**HSDL2, Hydroxysteroid dehydrogenase like 2 in Oryctolagus cuniculus**

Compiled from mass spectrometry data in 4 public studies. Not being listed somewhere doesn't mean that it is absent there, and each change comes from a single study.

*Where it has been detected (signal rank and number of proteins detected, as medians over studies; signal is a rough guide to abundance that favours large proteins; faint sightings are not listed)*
heart left ventricle [#160 of 4300 (1 study)]
liver (Oryctolagus cuniculus with Rabbit haemorrhagic disease virus) [#190 of 1200 (1 study)]
liver [#310 of 800 (3 studies, 170 to 360)]